# Tmem176b (Transmembrane protein 176B) in Rattus norvegicus

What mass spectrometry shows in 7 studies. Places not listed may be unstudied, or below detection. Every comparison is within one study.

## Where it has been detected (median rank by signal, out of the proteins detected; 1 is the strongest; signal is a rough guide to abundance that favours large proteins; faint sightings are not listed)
glomerulus  no. 1400 of 6200 (1 study)
kidney tubules  no. 3000 of 5900 (1 study)
liver  no. 3000 of 5300 (2 studies, 2500 to 3500)
neurointermediate lobe of pituitary  no. 4700 of 7400 (2 studies, 4600 to 4700)

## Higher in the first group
hippocampus of 8.5-month-old male rats; NHE6 knockout vs wild type: 2.2x (n=7)

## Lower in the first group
rat alveolar macrophage NR8383 cells; iE-DAP (24 h) vs untreated: 2.8x (n=4)

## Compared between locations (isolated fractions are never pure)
Rattus norvegicus; tubules vs glomeruli, after ex vivo perifusion: 3.9x lower (n=3)